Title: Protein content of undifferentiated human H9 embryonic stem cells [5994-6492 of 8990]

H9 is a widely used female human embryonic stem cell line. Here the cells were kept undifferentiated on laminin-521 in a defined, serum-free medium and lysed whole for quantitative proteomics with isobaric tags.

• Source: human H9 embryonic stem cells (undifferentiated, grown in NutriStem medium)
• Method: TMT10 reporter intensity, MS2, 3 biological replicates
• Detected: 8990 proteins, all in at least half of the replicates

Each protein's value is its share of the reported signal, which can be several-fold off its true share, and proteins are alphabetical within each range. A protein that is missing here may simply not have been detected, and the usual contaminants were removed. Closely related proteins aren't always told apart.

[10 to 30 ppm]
A0A1P0AZG4; ABCB10 (ATP-binding cassette sub-family B member 10, mitochondrial); ACD (Adrenocortical dysplasia protein homolog); ACOT11 (Acyl-coenzyme A thioesterase 11); ACOX3 (Peroxisomal acyl-coenzyme A oxidase 3); ACYP1 (Acylphosphatase-1); ADCY9 (Adenylate cyclase type 9); ADGRV1 (Adhesion G-protein coupled receptor V1); AGAP3 (Arf-GAP with GTPase, ANK repeat and PH domain-containing protein 3); AGPAT3 (1-acyl-sn-glycerol-3-phosphate acyltransferase gamma); AGTRAP (Type-1 angiotensin II receptor-associated protein); AK5 (Adenylate kinase isoenzyme 5); AK6 (Adenylate kinase isoenzyme 6); AKIRIN2 (Akirin-2); ALDOB (Fructose-bisphosphate aldolase B); ALG11 (GDP-Man:Man(3)GlcNAc(2)-PP-Dol alpha-1,2-mannosyltransferase); ALKBH1 (Nucleic acid dioxygenase ALKBH1).
ALKBH4 (Alpha-ketoglutarate-dependent dioxygenase alkB homolog 4); ANAPC10 (Anaphase-promoting complex subunit 10); ANKRD10 (Ankyrin repeat domain-containing protein 10); ANKRD26 (Ankyrin repeat domain-containing protein 26); AP3M2 (AP-3 complex subunit mu-2); APH1A (Gamma-secretase subunit APH-1A); ARFGEF3 (Brefeldin A-inhibited guanine nucleotide-exchange protein 3); ARHGAP10 (Rho GTPase-activating protein 10); ARHGAP32 (Rho GTPase-activating protein 32); ARHGEF26 (Rho guanine nucleotide exchange factor 26); ASF1B (Histone chaperone ASF1B); ATG14 (Beclin 1-associated autophagy-related key regulator); ATG2A (Autophagy-related protein 2 homolog A); ATP11A (Phospholipid-transporting ATPase IH); B3GAT3 (Galactosylgalactosylxylosylprotein 3-beta-glucuronosyltransferase 3); B4GALT1 (Beta-1,4-galactosyltransferase 1); BAG4 (BAG family molecular chaperone regulator 4).
BCAR3 (Breast cancer anti-estrogen resistance protein 3); BCL2L1 (Bcl-2-like protein 1); BLOC1S3 (Biogenesis of lysosome-related organelles complex 1 subunit 3); BLOC1S4 (Biogenesis of lysosome-related organelles complex 1 subunit 4); BMPR1A (Bone morphogenetic protein receptor type-1A); BORCS6 (BLOC-1-related complex subunit 6); BORCS7 (BLOC-1-related complex subunit 7); BRMS1 (Breast cancer metastasis-suppressor 1); BRMS1L (Breast cancer metastasis-suppressor 1-like protein); BST2 (Bone marrow stromal antigen 2); C11orf54 (Ester hydrolase C11orf54); C12orf57 (Protein C10); C18orf21 (UPF0711 protein C18orf21); C19orf25 (UPF0449 protein C19orf25); C1orf50 (Uncharacterized protein C1orf50); C6orf89 (Bombesin receptor-activated protein C6orf89); CA3 (Carbonic anhydrase 3).
CA8 (Carbonic anhydrase-related protein); CADM4 (Cell adhesion molecule 4); CADPS (Calcium-dependent secretion activator 1); CAMK4 (Calcium/calmodulin-dependent protein kinase type IV); CAMKMT (Calmodulin-lysine N-methyltransferase); CASP7 (Caspase-7); CCDC138 (Coiled-coil domain-containing protein 138); CCDC174 (Coiled-coil domain-containing protein 174); CCDC8 (Coiled-coil domain-containing protein 8); CCND1 (G1/S-specific cyclin-D1); CCP110 (Centriolar coiled-coil protein of 110 kDa); CDC25C (M-phase inducer phosphatase 3); CDC42EP1 (Cdc42 effector protein 1); CDC42EP2 (Cdc42 effector protein 2); CDC42EP3 (Cdc42 effector protein 3); CDCA3 (Cell division cycle-associated protein 3); CDCA5 (Sororin).
CDH13 (Cadherin-13); CEBPB (CCAAT/enhancer-binding protein beta); CEND1 (Cell cycle exit and neuronal differentiation protein 1); CENPK (Centromere protein K); CENPU (Centromere protein U); CEP162 (Centrosomal protein of 162 kDa); CFAP36 (Cilia- and flagella-associated protein 36); CFAP97 (Cilia- and flagella-associated protein 97); CGAS (Cyclic GMP-AMP synthase); CHAC2 (Glutathione-specific gamma-glutamylcyclotransferase 2); CIAO2B (Cytosolic iron-sulfur assembly component 2B); CLEC3B (Tetranectin); CLPTM1L (Lipid scramblase CLPTM1L); CNNM2 (Metal transporter CNNM2); CNNM3 (Metal transporter CNNM3); CNOT6 (CCR4-NOT transcription complex subunit 6); CNOT6L (CCR4-NOT transcription complex subunit 6-like).
CNOT7 (CCR4-NOT transcription complex subunit 7); CNTLN (Centlein); COL22A1 (Collagen alpha-1(XXII) chain); COMMD1 (COMM domain-containing protein 1); COPZ2 (Coatomer subunit zeta-2); COX11 (Cytochrome c oxidase assembly protein COX11, mitochondrial); COX7B (Cytochrome c oxidase subunit 7B, mitochondrial); CPAP (Centrosomal P4.1-associated protein); CRELD2 (Protein disulfide isomerase CRELD2); CRIP1 (Cysteine-rich protein 1); CROT (Peroxisomal carnitine O-octanoyltransferase); CSPP1 (Centrosome and spindle pole-associated protein 1); CTNND2 (Catenin delta-2); CTSL (Procathepsin L); CXorf38 (Uncharacterized protein CXorf38); CXXC5 (CXXC-type zinc finger protein 5); DAGLB (Diacylglycerol lipase-beta).
DBF4 (Protein DBF4 homolog A); DCAF15 (DDB1- and CUL4-associated factor 15); DCAF5 (DDB1- and CUL4-associated factor 5); DDHD2 (Triacylglycerol hydrolase DDHD2); DERPC (Decreased expression in renal and prostate cancer protein); DES (Desmin); DESI1 (Desumoylating isopeptidase 1); DGLUCY (D-glutamate cyclase, mitochondrial); DGUOK (Deoxyguanosine kinase, mitochondrial); DMAC1 (Distal membrane-arm assembly complex protein 1); DNAJC5 (DnaJ homolog subfamily C member 5); DOCK3 (Dedicator of cytokinesis protein 3); DPP7 (Dipeptidyl peptidase 2); DPY19L3 (Protein C-mannosyl-transferase DPY19L3); DTD2 (D-aminoacyl-tRNA deacylase 2); DTWD1 (tRNA-uridine aminocarboxypropyltransferase 1); DUSP11 (RNA/RNP complex-1-interacting phosphatase).
DVL1/DVL1P1 (Segment polarity protein dishevelled homolog DVL-1); DZIP1 (Cilium assembly protein DZIP1); EBAG9 (Receptor-binding cancer antigen expressed on SiSo cells); ECM1 (Extracellular matrix protein 1); EEF1AKMT2 (EEF1A lysine methyltransferase 2); EEIG2 (EEIG family member 2); EGLN1 (Egl nine homolog 1); EHBP1L1 (EH domain-binding protein 1-like protein 1); ELF2 (ETS-related transcription factor Elf-2); ELP6 (Elongator complex protein 6); EMC10 (ER membrane protein complex subunit 10); ENDOG (Endonuclease G, mitochondrial); ENPP4 (Bis(5'-adenosyl)-triphosphatase ENPP4); EPHA7 (Ephrin type-A receptor 7); EVI5 (Ecotropic viral integration site 5 protein homolog); FAAP100 (Fanconi anemia core complex-associated protein 100); FADD (FAS-associated death domain protein).
FAM120C (Constitutive coactivator of PPAR-gamma-like protein 2); FAM171A1 (Protein FAM171A1); FAM171A2 (Protein FAM171A2); FAM210A (Protein FAM210A); FBLL1 (RNA 2'-O-methyltransferase FBLL1); FBXL19 (F-box/LRR-repeat protein 19); FBXL6 (F-box/LRR-repeat protein 6); FBXO5 (F-box only protein 5); FBXW11 (F-box/WD repeat-containing protein 11); FCHSD1 (F-BAR and double SH3 domains protein 1); FIGN (Fidgetin); FILIP1 (Filamin-A-interacting protein 1); FKRP (Ribitol 5-phosphate transferase FKRP); FLRT3 (Leucine-rich repeat transmembrane protein FLRT3); FMN2 (Formin-2); FOXP4 (Forkhead box protein P4); FRMD4A (FERM domain-containing protein 4A).
FSAF1 (40S small subunit processome assembly factor 1); FUT11 (GDP-fucose protein O-fucosyltransferase 4); G2E3 (G2/M phase-specific E3 ubiquitin-protein ligase); GAB1 (GRB2-associated-binding protein 1); GALNT3 (Polypeptide N-acetylgalactosaminyltransferase 3); GALT (Galactose-1-phosphate uridylyltransferase); GATAD1 (GATA zinc finger domain-containing protein 1); GDE1 (Glycerophosphodiester phosphodiesterase 1); GEMIN6 (Gem-associated protein 6); GFER (FAD-linked sulfhydryl oxidase ALR); GGA3 (ADP-ribosylation factor-binding protein GGA3); GGPS1 (Geranylgeranyl pyrophosphate synthase); GMIP (GEM-interacting protein); GNAI1 (Guanine nucleotide-binding protein G(i) subunit alpha-1); GNPTAB (N-acetylglucosamine-1-phosphotransferase subunits alpha/beta); GORAB (RAB6-interacting golgin); GPBP1L1 (Vasculin-like protein 1).
GPM6B (Glycoprotein M6B); GPN2 (GPN-loop GTPase 2); GPRC5C (G-protein coupled receptor family C group 5 member C); GRHL2 (Grainyhead-like protein 2 homolog); GRK6 (G protein-coupled receptor kinase 6); GSTA4 (Glutathione S-transferase A4); GTPBP8 (GTP-binding protein 8); H2BC19P/H2BC20P (Putative histone H2B type 2-D); HACE1 (E3 ubiquitin-protein ligase HACE1); HAX1 (HCLS1-associated protein X-1); HDHD3 (Haloacid dehalogenase-like hydrolase domain-containing protein 3); HECA (Headcase protein homolog); HLA-DQB1 (HLA class II histocompatibility antigen, DQ beta 1 chain); HS2ST1 (Heparan sulfate 2-O-sulfotransferase 1); HSPB8 (Heat shock protein beta-8); HVCN1 (Voltage-gated hydrogen channel 1); IAH1 (Isoamyl acetate-hydrolyzing esterase 1 homolog).
ICAM1 (Intercellular adhesion molecule 1); ICMT (Protein-S-isoprenylcysteine O-methyltransferase); IDH3G (Isocitrate dehydrogenase [NAD] subunit gamma, mitochondrial); IFIT3 (Interferon-induced protein with tetratricopeptide repeats 3); IFITM3 (Interferon-induced transmembrane protein 3); IFT25 (Intraflagellar transport protein 25 homolog); IFT57 (Intraflagellar transport protein 57 homolog); IFT88 (Intraflagellar transport protein 88 homolog); ING1 (Inhibitor of growth protein 1); INIP (SOSS complex subunit C); INPP5K (Inositol polyphosphate 5-phosphatase K); INTS15 (Integrator complex subunit 15); IQSEC2 (IQ motif and SEC7 domain-containing protein 2); IRF6 (Interferon regulatory factor 6); ITGB3 (Integrin beta-3); JAGN1 (Protein jagunal homolog 1); JCAD (Junctional cadherin 5-associated protein).
JMJD6 (Bifunctional arginine demethylase and lysyl-hydroxylase JMJD6); KAT14 (Cysteine-rich protein 2-binding protein); KBTBD2 (Kelch repeat and BTB domain-containing protein 2); KBTBD8 (Kelch repeat and BTB domain-containing protein 8); KCNAB2 (Voltage-gated potassium channel subunit beta-2); KCTD15 (BTB/POZ domain-containing protein KCTD15); KDM8 (Bifunctional peptidase and arginyl-hydroxylase JMJD5); KIAA0930 (Uncharacterized protein KIAA0930); KIF3C (Kinesin-like protein KIF3C); KLHL15 (Kelch-like protein 15); L3MBTL3 (Lethal(3)malignant brain tumor-like protein 3); LACTB (Serine beta-lactamase-like protein LACTB, mitochondrial); LAGE3 (EKC/KEOPS complex subunit LAGE3); LAMTOR3 (Ragulator complex protein LAMTOR3); LARP1B (La-related protein 1B); LATS1 (Serine/threonine-protein kinase LATS1); LGALS8 (Galectin-8).
LHX2 (LIM/homeobox protein Lhx2); LIN54 (Protein lin-54 homolog); LINGO1 (Leucine-rich repeat and immunoglobulin-like domain-containing nogo receptor-interacting protein 1); LMAN2L (VIP36-like protein); LMTK2 (Serine/threonine-protein kinase LMTK2); LOXL1 (Lysyl oxidase homolog 1); LPXN (Leupaxin); LRP8 (Low-density lipoprotein receptor-related protein 8); LRR1 (Leucine-rich repeat protein 1); LRRC8D (Volume-regulated anion channel subunit LRRC8D); LTBP2 (Latent-transforming growth factor beta-binding protein 2); LUM (Lumican); LYRM7 (Complex III assembly factor LYRM7); LYSMD3 (LysM and putative peptidoglycan-binding domain-containing protein 3); MAB21L1 (Putative nucleotidyltransferase MAB21L1); MACO1 (Macoilin); MAGI2 (Membrane-associated guanylate kinase, WW and PDZ domain-containing protein 2).
MAGI3 (Membrane-associated guanylate kinase, WW and PDZ domain-containing protein 3); MAL2 (Protein MAL2); MBLAC2 (Acyl-coenzyme A thioesterase MBLAC2); MCM8 (DNA helicase MCM8); METTL15 (12S rRNA N(4)-cytidine methyltransferase METTL15); METTL9 (Protein-L-histidine N-pros-methyltransferase); MINK1 (Misshapen-like kinase 1); MKKS (Alternative protein MKKS); MKRN1 (E3 ubiquitin-protein ligase makorin-1); MLF2 (Myeloid leukemia factor 2); MLLT10 (Protein AF-10); MLST8 (Target of rapamycin complex subunit LST8); MMAA (Methylmalonic aciduria type A protein, mitochondrial); MMRN1 (Multimerin-1); MMS22L (Protein MMS22-like); MOCS3 (Adenylyltransferase and sulfurtransferase MOCS3); MORC4 (MORC family CW-type zinc finger protein 4).
MOXD1 (DBH-like monooxygenase protein 1); MPDU1 (Mannose-P-dolichol utilization defect 1 protein); MPV17 (Mitochondrial inner membrane protein Mpv17); MRPL21 (Large ribosomal subunit protein bL21m); MRPL27 (Large ribosomal subunit protein bL27m); MRPL30 (Large ribosomal subunit protein uL30m); MRPL41 (Large ribosomal subunit protein mL41); MRPL42 (Large ribosomal subunit protein mL42); MRPL55 (Large ribosomal subunit protein mL55); MSL1 (Male-specific lethal 1 homolog); MSL3 (MSL complex subunit 3); MT-ATP6 (ATP synthase F(0) complex subunit a); MTERF4 (Transcription termination factor 4, mitochondrial); MTG2 (Mitochondrial ribosome-associated GTPase 2); MTMR10 (Myotubularin-related protein 10); MVB12A (Multivesicular body subunit 12A); MYL3 (Myosin light chain 3).
MYO19 (Unconventional myosin-XIX); NAALAD2 (N-acetylated-alpha-linked acidic dipeptidase 2); NAF1 (H/ACA ribonucleoprotein complex non-core subunit NAF1); NAXD (ATP-dependent (S)-NAD(P)H-hydrate dehydratase); NBR1 (Next to BRCA1 gene 1 protein); NCOA6 (Nuclear receptor coactivator 6); NDRG4 (Protein NDRG4); NEK1 (Serine/threonine-protein kinase Nek1); NEK6 (Serine/threonine-protein kinase Nek6); NEMP1 (Nuclear envelope integral membrane protein 1); NET1 (Neuroepithelial cell-transforming gene 1 protein); NFASC (Neurofascin); NFATC1 (Nuclear factor of activated T-cells, cytoplasmic 1); NFATC2IP (NFATC2-interacting protein); NFIC (Nuclear factor 1 C-type); NHLRC3 (NHL repeat-containing protein 3); NLRX1 (NLR family member X1).
NME7 (Nucleoside diphosphate kinase homolog 7); NOMO1 (BOS complex subunit NOMO1); NOTCH1 (Neurogenic locus notch homolog protein 1); NPTX2 (Neuronal pentraxin-2); NR2C1 (Nuclear receptor subfamily 2 group C member 1); NR2F2 (COUP transcription factor 2); NR2F6 (Nuclear receptor subfamily 2 group F member 6); NRP1 (Neuropilin-1); NSUN4 (5-cytosine rRNA methyltransferase NSUN4); NTAN1 (Protein N-terminal asparagine amidohydrolase); NUDT19 (Acyl-coenzyme A diphosphatase NUDT19); NXT1 (NTF2-related export protein 1); OLFML3 (Olfactomedin-like protein 3); OSBPL2 (Oxysterol-binding protein-related protein 2); OSBPL5 (Oxysterol-binding protein-related protein 5); P4HTM (Transmembrane prolyl 4-hydroxylase); PAGR1 (PAXIP1-associated glutamate-rich protein 1).
PAN2 (PAN2-PAN3 deadenylation complex catalytic subunit PAN2); PAPPA (Pappalysin-1); PDCD2 (Programmed cell death protein 2); PET100 (Protein PET100 homolog, mitochondrial); PEX13 (Peroxisomal membrane protein PEX13); PFKFB2 (6-phosphofructo-2-kinase/fructose-2,6-bisphosphatase 2); PHF1 (PHD finger protein 1); PHF12 (PHD finger protein 12); PHKA2 (Phosphorylase b kinase regulatory subunit alpha, liver isoform); PHLDA3 (Pleckstrin homology-like domain family A member 3); PHYHD1 (Phytanoyl-CoA dioxygenase domain-containing protein 1); PIAS1 (E3 SUMO-protein ligase PIAS1); PIK3C2B (Phosphatidylinositol 4-phosphate 3-kinase C2 domain-containing subunit beta); PIK3CD (Phosphatidylinositol 4,5-bisphosphate 3-kinase catalytic subunit delta isoform); PISD (Phosphatidylserine decarboxylase proenzyme, mitochondrial); PITPNC1 (Cytoplasmic phosphatidylinositol transfer protein 1); PLEKHA2 (Pleckstrin homology domain-containing family A member 2).
PLEKHA8 (Pleckstrin homology domain-containing family A member 8); PLPP1 (Phospholipid phosphatase 1); PLPP3 (Phospholipid phosphatase 3); PLXND1 (Plexin-D1); PMM1 (Phosphomannomutase 1); PNKD (Probable thioesterase PNKD); PNMA1 (Paraneoplastic antigen Ma1); POLR2F (DNA-directed RNA polymerases I, II, and III subunit RPABC2); POLR3H (DNA-directed RNA polymerase III subunit RPC8); PPM1L (Protein phosphatase 1L); PPP1R1A (Protein phosphatase 1 regulatory subunit 1A); PPP1R37 (Protein phosphatase 1 regulatory subunit 37); PPP1R9A (Neurabin-1); PPP2CB (Serine/threonine-protein phosphatase 2A catalytic subunit beta isoform); PPP2R2D (Serine/threonine-protein phosphatase 2A 55 kDa regulatory subunit B delta isoform); PPP4R4 (Serine/threonine-protein phosphatase 4 regulatory subunit 4); PRELID1 (PRELI domain-containing protein 1, mitochondrial).
PRMT6 (Protein arginine N-methyltransferase 6); PRR11 (Proline-rich protein 11); PSEN1 (Presenilin-1); PTGES (Prostaglandin E synthase); PTOV1 (Prostate tumor-overexpressed gene 1 protein); PTPRD (Receptor-type tyrosine-protein phosphatase delta); PURA (Transcriptional activator protein Pur-alpha); PUS7L (Pseudouridylate synthase PUS7L); PWWP3A (PWWP domain-containing DNA repair factor 3A); R3HCC1L (Coiled-coil domain-containing protein R3HCC1L); RAB19 (Ras-related protein Rab-19); RAB22A (Ras-related protein Rab-22A); RAD54B (DNA repair and recombination protein RAD54B); RAP1GAP2 (Rap1 GTPase-activating protein 2); RARRES2 (Retinoic acid receptor responder protein 2); RC3H1 (Roquin-1); RCBTB2 (RCC1 and BTB domain-containing protein 2).
RCHY1 (RING finger and CHY zinc finger domain-containing protein 1); REEP4 (Receptor expression-enhancing protein 4); RFXAP (Regulatory factor X-associated protein); RGS12 (Regulator of G-protein signaling 12); RHOB (Rho-related GTP-binding protein RhoB); RHOC (Rho-related GTP-binding protein RhoC); RIN1 (Ras and Rab interactor 1); RIPOR1 (Rho family-interacting cell polarization regulator 1); RNASET2 (Ribonuclease T2); RNF123 (E3 ubiquitin-protein ligase RNF123); RNF126 (E3 ubiquitin-protein ligase RNF126); RNF138 (E3 ubiquitin-protein ligase RNF138); RNPC3 (RNA-binding region-containing protein 3); ROR2 (Tyrosine-protein kinase transmembrane receptor ROR2); RPAIN (RPA-interacting protein); RPUSD3 (Mitochondrial mRNA pseudouridine synthase RPUSD3); RTN4 (Reticulon).
RUSF1 (RUS family member 1); SASS6 (Spindle assembly abnormal protein 6 homolog); SAT2 (Thialysine N-epsilon-acetyltransferase); SAV1 (Protein salvador homolog 1); SC5D (Lathosterol oxidase); SCAI (Protein SCAI); SDHAF4 (Succinate dehydrogenase assembly factor 4, mitochondrial); SDSL (Serine dehydratase-like); SEC61G (Protein transport protein Sec61 subunit gamma); SELENOI (Ethanolaminephosphotransferase 1); SENP7 (Sentrin-specific protease 7); SERINC3 (Serine incorporator 3); SETD6 (N-lysine methyltransferase SETD6); SF3B5 (Splicing factor 3B subunit 5); SFT2D3 (Vesicle transport protein SFT2C); SGCB (Beta-sarcoglycan); SGF29 (SAGA-associated factor 29).
SGPP1 (Sphingosine-1-phosphate phosphatase 1); SGSH (N-sulphoglucosamine sulphohydrolase); SHKBP1 (SH3KBP1-binding protein 1); SIPA1L2 (Signal-induced proliferation-associated 1-like protein 2); SIRT2 (NAD-dependent protein deacetylase sirtuin-2); SLAIN1 (SLAIN motif-containing protein 1); SLC12A9 (Solute carrier family 12 member 9); SLC16A3 (Monocarboxylate transporter 4); SLC25A17 (Peroxisomal membrane protein PMP34); SLC27A1 (Long-chain fatty acid transport protein 1); SLC27A3 (Long-chain fatty acid transport protein 3); SLC5A3 (Sodium/myo-inositol cotransporter); SLC6A6 (Sodium- and chloride-dependent taurine transporter); SLC7A6OS (Probable RNA polymerase II nuclear localization protein SLC7A6OS); SMAD1 (Mothers against decapentaplegic homolog 1); SMAD3 (Mothers against decapentaplegic homolog 3); SMAP2 (Stromal membrane-associated protein 2).
SMARCA2 (SWI/SNF-related matrix-associated actin-dependent regulator of chromatin subfamily A member 2); SMYD4 (Protein-lysine N-methyltransferase SMYD4); SPCS1 (Signal peptidase complex subunit 1); SPINDOC (Spindlin interactor and repressor of chromatin-binding protein); SSH1 (Protein phosphatase Slingshot homolog 1); SSH2 (Protein phosphatase Slingshot homolog 2); SSNA1 (Microtubule nucleation factor SSNA1); STK25 (Serine/threonine-protein kinase 25); STX17 (Syntaxin-17); SUCO (SUN domain-containing ossification factor); SYNJ1 (Synaptojanin-1); SYNM (Synemin); TADA3 (Transcriptional adapter 3); TAF1C (TATA box-binding protein-associated factor RNA polymerase I subunit C); TARS3 (Threonine--tRNA ligase 2, cytoplasmic); TBC1D2B (TBC1 domain family member 2B); TCTN3 (Tectonic-3).
TEX264 (Testis-expressed protein 264); TFAP4 (Transcription factor AP-4); TFPI2 (Tissue factor pathway inhibitor 2); TGFBRAP1 (Transforming growth factor-beta receptor-associated protein 1); THEMIS2 (Protein THEMIS2); THSD4 (Thrombospondin type-1 domain-containing protein 4); THTPA (Thiamine-triphosphatase); TIMM17B (Mitochondrial import inner membrane translocase subunit Tim17-B); TLE5 (TLE family member 5); TMED3 (Transmembrane emp24 domain-containing protein 3); TMEM11 (Transmembrane protein 11, mitochondrial); TMEM165 (Putative divalent cation/proton antiporter TMEM165); TMEM256 (Transmembrane protein 256); TMEM259 (Membralin); TMEM97 (Sigma intracellular receptor 2); TNFRSF8 (Tumor necrosis factor receptor superfamily member 8); TNRC18 (Trinucleotide repeat-containing gene 18 protein).
TOM1L2 (TOM1-like protein 2); TOMM6 (Mitochondrial import receptor subunit TOM6 homolog); TPBG (Trophoblast glycoprotein); TPPP3 (Tubulin polymerization-promoting protein family member 3); TRAF6 (TNF receptor-associated factor 6); TRIM13 (E3 ubiquitin-protein ligase TRIM13); TRIM22 (E3 ubiquitin-protein ligase TRIM22); TRIM27 (Zinc finger protein RFP); TRIM37 (E3 ubiquitin-protein ligase TRIM37); TRIM44 (Tripartite motif-containing protein 44); TRNAU1AP (tRNA selenocysteine 1-associated protein 1); TSC22D2 (TSC22 domain family protein 2); TSEN15 (tRNA-splicing endonuclease subunit Sen15); TSPO (Translocator protein); TSTD2 (Thiosulfate sulfurtransferase/rhodanese-like domain-containing protein 2); TTC3 (E3 ubiquitin-protein ligase TTC3); TTC39C (Tetratricopeptide repeat protein 39C).
TTLL4 (Tubulin monoglutamylase TTLL4); TUBB4A (Tubulin beta-4A chain); TXNL4B (Thioredoxin-like protein 4B); UBN1 (Ubinuclein-1); UBTD2 (Ubiquitin domain-containing protein 2); UCK1 (Uridine-cytidine kinase 1); UNK (RING finger protein unkempt homolog); USP44 (Ubiquitin carboxyl-terminal hydrolase 44); VANGL1 (Vang-like protein 1); VMA22 (Vacuolar ATPase assembly protein VMA22); VPS13B (Intermembrane lipid transfer protein VPS13B); VTI1A (Vesicle transport through interaction with t-SNAREs homolog 1A); WASF3 (Actin-binding protein WASF3); WASHC2C (WASH complex subunit 2C); WBP4 (WW domain-binding protein 4); WDR24 (GATOR2 complex protein WDR24); WDR25 (WD repeat-containing protein 25).
WRAP53 (Telomerase Cajal body protein 1); XIRP2 (Xin actin-binding repeat-containing protein 2); XPNPEP3 (Xaa-Pro aminopeptidase 3); ZBTB3 (Zinc finger and BTB domain-containing protein 3); ZBTB33 (Transcriptional regulator Kaiso); ZBTB34 (Zinc finger and BTB domain-containing protein 34); ZBTB40 (Zinc finger and BTB domain-containing protein 40); ZBTB8OS (Protein archease); ZCCHC17 (Zinc finger CCHC domain-containing protein 17); ZEB2 (Zinc finger E-box-binding homeobox 2); ZFP82 (Zinc finger protein 82 homolog); ZFTRAF1 (Zinc finger TRAF-type-containing protein 1); ZFYVE26 (Zinc finger FYVE domain-containing protein 26); ZIC2 (Zinc finger protein ZIC 2); ZKSCAN8 (Zinc finger protein with KRAB and SCAN domains 8); ZNF48 (Zinc finger protein 48); ZNF589 (Zinc finger protein 589).
ZNF593 (Zinc finger protein 593); ZNF600 (Zinc finger protein 600); ZNF706 (Zinc finger protein 706); ZNF770 (Zinc finger protein 770); ZNF775 (Zinc finger protein 775); ZNF787 (Zinc finger protein 787).